ADAP2, Arf-GAP with dual PH domain-containing protein 2 in Homo sapiens [Q9NPF8]

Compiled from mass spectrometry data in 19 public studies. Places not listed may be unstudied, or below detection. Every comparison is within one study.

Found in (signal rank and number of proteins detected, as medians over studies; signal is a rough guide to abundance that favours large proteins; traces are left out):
- iPSC-derived microglia | no. 1200 of 6500 (3 studies, 1100 to 1400)
- iPSC-derived macrophages | no. 1500 of 7200 (2 studies, 1500 to 1600)
- HT-29 cells | no. 2800 of 9400 (2 studies, 1900 to 3800)
- microglia | no. 2800 of 7200 (1 study)
- macrophages | no. 2400 of 3900 (1 study)
- monocyte-derived macrophages | no. 3100 of 5700 (2 studies)
- SUM159PT cells | no. 3100 of 5500 (1 study)
- synovial membrane | no. 3700 of 7000 (1 study)
- pleura | no. 3400 of 5500 (1 study)
- THP-1 macrophages | no. 3500 of 5500 (1 study)
- skin organoid epidermis | no. 4700 of 7100 (1 study)
- HEK293T cells | no. 5700 of 8100 (1 study)

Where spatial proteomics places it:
- cytosol | NCI-H2009 cells

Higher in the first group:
- M2a (M-CSF, then IL-4 and IL-13) vs M1 (GM-CSF, then LPS and IFN-γ), in primary human monocyte-derived macrophages differentiated in vitro from blood CD14+ monocytes: quantified only in M2a (n=4)
- M2c (M-CSF, then IL-10) vs M1 (GM-CSF, then LPS and IFN-γ), in primary human monocyte-derived macrophages differentiated in vitro from blood CD14+ monocytes: quantified only in M2c (n=4)

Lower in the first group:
- adrenocortical tumour vs normal adrenal tissue, in adrenal gland tissue from children: 1.6x (n=32)